**Danio rerio nfic (Nuclear factor 1)**

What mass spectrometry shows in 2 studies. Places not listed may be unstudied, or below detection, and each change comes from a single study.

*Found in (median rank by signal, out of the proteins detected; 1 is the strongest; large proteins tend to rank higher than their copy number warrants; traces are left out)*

* atrium [#2700 of 5300 (1 study)]
* ventricle [#2700 of 5000 (1 study)]

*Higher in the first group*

* zebrafish PAC2 embryonic cell line cultured cells | day 28 (late stationary phase) vs day 4 (early exponential phase) | 1.7x (n=3)
* zebrafish PAC2 embryonic cell line cultured cells | day 18 (early stationary phase) vs day 7 (mid-exponential phase) | 1.7x (n=3)